# Putative zinc metalloproteinase YIL108W (YIL108W) in Saccharomyces cerevisiae

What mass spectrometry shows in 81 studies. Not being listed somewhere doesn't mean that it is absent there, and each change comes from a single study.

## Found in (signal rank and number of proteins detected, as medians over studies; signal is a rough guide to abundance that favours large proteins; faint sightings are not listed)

  meiotic cells  rank 940 of 2600 (1 study)
  cultured cells  rank 1400 of 3300 (69 studies, middle half 1000 to 1700)

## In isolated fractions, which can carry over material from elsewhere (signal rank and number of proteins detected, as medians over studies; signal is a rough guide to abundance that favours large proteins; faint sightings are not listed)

  cultured cells, carbonate-washed membranes  rank 290 of 2900 (1 study)
  cultured cells, vacuoles  rank 230 of 1200 (2 studies, 230 to 240)
  cultured cells, ER membranes, Elo3 immunoisolation  rank 360 of 2100 (1 study)
  cultured cells, ER membranes, Rtn1 immunoisolation  rank 370 of 1600 (1 study)
  cultured cells, crude membranes  rank 580 of 3500 (1 study)
  cultured cells, 12,000 g pellet  rank 600 of 3600 (1 study)
  cultured cells, mitochondria  rank 570 of 3000 (3 studies, 440 to 1000)
  cultured cells, 6,000 g pellet  rank 690 of 4000 (1 study)
  cultured cells, chromatin  rank 1100 of 4600 (1 study)

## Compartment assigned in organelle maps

  cytosol  yeast cells

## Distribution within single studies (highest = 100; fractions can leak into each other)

  fractions of cultured cells: ER membranes, Rtn1 immunoisolation 100, carbonate-washed membranes 70, crude membranes 39, whole 18
  fractions of cultured cells: 6,000 g pellet 100, 12,000 g pellet 91, 3,000 g pellet 59, 1,000 g pellet 50, down to 78,000 g pellet 1

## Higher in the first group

  tunicamycin (4 h) vs untreated — wild-type Saccharomyces cerevisiae cells grown in SCD medium — 11x (n=4)
  tunicamycin (2 h) vs untreated — wild-type Saccharomyces cerevisiae cells grown in SCD medium — 2.3x (n=4)
  rpn4 deletion vs wild type, both untreated — wild-type Saccharomyces cerevisiae cells grown in SCD medium — 2.3x (n=4)
  tunicamycin (4 h) vs untreated, in rpn4 deletion cells — wild-type Saccharomyces cerevisiae cells grown in SCD medium — 3.1x (n=4)
  37 °C for 60 min vs 25 °C, Hsf1-depleted Msn2/4-deleted cells — Saccharomyces cerevisiae cells — 4.7x (n=3)
  Hsf1 depletion with Msn2/Msn4 deletion vs wild type, at 37 °C for 60 min — Saccharomyces cerevisiae cells — 4.9x (n=3)
  Hsf1 depletion with Msn2/Msn4 deletion vs control strain, at 37 °C for 30 min — Saccharomyces cerevisiae anchor-away strain cells — 1.5x (n=3)
  41°C for 4 h vs 25°C, in wild-type — Saccharomyces cerevisiae BY4741 cells grown in YPD — 2x (n=3)
  heat stress (39 C) vs unstressed — formaldehyde cross-linked total lysate (low-speed clarified) of Saccharomyces cerevisiae cells expressing Myc-tagged Tpk3 — 2.1x (n=3)
  8 mM DTT (2 h) vs untreated — whole-cell homogenate of Saccharomyces cerevisiae (strain SSY122) cells grown in SCD medium — 4.1x (n=3)
  2 ug/ml tunicamycin (3 h) vs untreated — whole-cell homogenate of Saccharomyces cerevisiae (strain SSY122) cells grown in SCD medium — 7.7x (n=3)
  ethanol vs glucose as carbon source, wild type — Saccharomyces cerevisiae cells — 1.6x (n=4)

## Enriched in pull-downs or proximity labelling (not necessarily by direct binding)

  ALFA-tagged Lcb1 pull-down vs untagged control pull-down — anti-ALFA pull-downs from Saccharomyces cerevisiae cells — 2.1x (n=3)
  Pwp2-GFP pull-down vs GFP alone, both with b2-DHFR clogger induced — GFP-Trap pull-downs from baker's yeast cells — 3.1x (n=4)
  Phb2-FLAG pull-down vs untagged wild-type control, LDS elution — anti-FLAG pull-downs from lysed mitochondria of Saccharomyces cerevisiae — quantified only in Phb2-FLAG (n=3)
  intermembrane space APEX vs no APEX, wild type — streptavidin pull-downs of biotinylated proteins from isolated mitochondria of Saccharomyces cerevisiae — quantified only in WT IMS-APEX (n=4)

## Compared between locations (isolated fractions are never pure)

  Elo3-isolated ER membranes vs whole cell lysate — Saccharomyces cerevisiae cells expressing Elo3 bait grown in SCD complete medium — 5.9x higher (n=3)
  Rtn1-isolated ER membranes vs whole cell lysate — Saccharomyces cerevisiae cells expressing Rtn1 bait grown in SCD complete medium — 5.4x higher (n=3)